Title: F1NPK2 (Rod_C domain-containing protein) in Gallus gallus

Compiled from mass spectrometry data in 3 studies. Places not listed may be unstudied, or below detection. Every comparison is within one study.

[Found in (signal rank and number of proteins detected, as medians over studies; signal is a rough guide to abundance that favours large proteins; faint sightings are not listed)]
- bursa of Fabricius (Gallus gallus with Reticuloendotheliosis virus)	#3100 of 5600 (1 study)
- chondrogenic micromass culture	#3700 of 5900 (1 study)
- midbrain	#3700 of 5800 (1 study)

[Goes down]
- chondrogenic micromass cultures from chicken embryonic limb bud chondroprogenitor cells; day 15 vs day 1 of chondrogenic culture: quantified only in Day 1 (n=3)
- chondrogenic micromass cultures from chicken embryonic limb bud chondroprogenitor cells; day 6 vs day 1 of chondrogenic culture: 1.8× (n=3)